# fimC Chaperone protein FimC, Escherichia coli [P31697]

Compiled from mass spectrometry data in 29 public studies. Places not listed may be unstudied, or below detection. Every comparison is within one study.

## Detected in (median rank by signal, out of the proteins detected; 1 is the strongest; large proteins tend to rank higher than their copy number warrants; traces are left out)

• cultured cells	#900 of 2100 (19 studies, middle half 720 to 1200)
• cultured cells (Escherichia coli with Escherichia phage hildybeyeler)	#1300 of 2400 (1 study)
• biofilm (Proteus mirabilis with Escherichia coli with Enterococcus faecalis)	#2500 of 5700 (1 study)
• biofilm (Proteus mirabilis with Escherichia coli)	#2700 of 5300 (1 study)

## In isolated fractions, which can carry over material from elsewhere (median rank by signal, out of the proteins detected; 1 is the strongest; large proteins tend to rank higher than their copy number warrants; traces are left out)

• cultured cells, insoluble fraction	#220 of 2100 (1 study)
• cultured cells, soluble fraction	#610 of 2100 (1 study)

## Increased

• dnaKJ and lon deletion vs wild type [Escherichia coli MG1655 cells grown in LB]: 2.9-fold (n=2)
• fur deletion vs wild type, anaerobic growth [Escherichia coli K-12 MG1655 cells grown in MOPS glucose minimal medium]: 2.1-fold (n=3)
• fur deletion vs wild type, aerobic growth [Escherichia coli K-12 MG1655 cells grown in MOPS glucose minimal medium]: 1.8-fold (n=3)
• exponential phase vs lag phase [Escherichia coli K-12 DH5α cells grown in M9LB medium]: 1.7-fold (n=3)
• 5x rnpA49 amplification vs rnpA49 parent, both at 30 C [Escherichia coli K-12 MG1655 cultures]: 1.7-fold (n=2)
• 5x rnpA49 amplification vs rnpA49 parent, both at 40 C [Escherichia coli K-12 MG1655 cultures]: 4.3-fold (n=2)
• cystobactamid-resistant mutant vs wild type [Escherichia coli clinical isolate 3 cultured to early stationary phase]: quantified only in Isolate 3 resistant (n=4)
• tusA deletion vs wild type [Escherichia coli BW25113 cells grown anaerobically in LB with nitrate]: 2.1-fold (n=3)
• mnmA deletion vs wild type [Escherichia coli BW25113 cells grown anaerobically in LB with nitrate]: 4.9-fold (n=3)
• glucose plus casamino acids vs glucose only, strain LY177 [Escherichia coli cells grown in M9 minimal medium]: quantified only in LY177 CAA (n=3)
• tolC ybjP double deletion vs wild type, exponential phase [Escherichia coli BW25113 cells grown in Mueller Hinton broth, exponential phase]: 29-fold (n=3)
• tolC ybjP double deletion vs wild type, stationary phase [Escherichia coli BW25113 cells grown in Mueller Hinton broth, stationary phase]: 24-fold (n=3)
• Resc4 expression vs natural metC expression [soluble fraction of E. coli delta metC cells grown in minimal medium to stationary phase]: 1.7-fold (n=3)

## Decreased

• ssrA deletion vs wild type, mid-log in LB [Escherichia coli MG1655 cultures]: 1.5-fold (n=3)
• editing-deficient IleRS vs wild-type IleRS, both with clpB deletion and valine added [Escherichia coli K-12 cells]: 1.6-fold (n=4)
• editing-deficient IleRS vs wild-type IleRS, both with clpB deletion and norvaline added [Escherichia coli K-12 cells]: 3.1-fold (n=4)
• valine added vs no addition, editing-deficient IleRS with clpB deletion [Escherichia coli K-12 cells]: 1.8-fold (n=4)
• norvaline added vs no addition, editing-deficient IleRS with clpB deletion [Escherichia coli K-12 cells]: 2.9-fold (n=4)
• norvaline added vs no addition, editing-deficient IleRS [Escherichia coli K-12 cells]: 2.2-fold (n=4)
• fur ryhB double deletion vs wild type, aerobic growth [uropathogenic Escherichia coli CFT073 cells grown in MOPS glucose minimal medium]: 2.8-fold (n=3)
• miaA deletion vs wild type [extraintestinal pathogenic Escherichia coli strain UTI89 grown in LB to mid-log phase]: quantified only in wild type (n=3)
• 40S particles vs 50S particles, both in rneΔMTS strain [40S particles from sucrose gradients of Escherichia coli K-12 cells vs 50S ribosomal particles from sucrose gradients of Escherichia coli K-12 cells]: 3-fold (n=4)
• lon E240K suppressor vs rnpA49 parent, both at 40 C [Escherichia coli K-12 MG1655 cultures]: 1.5-fold (n=2)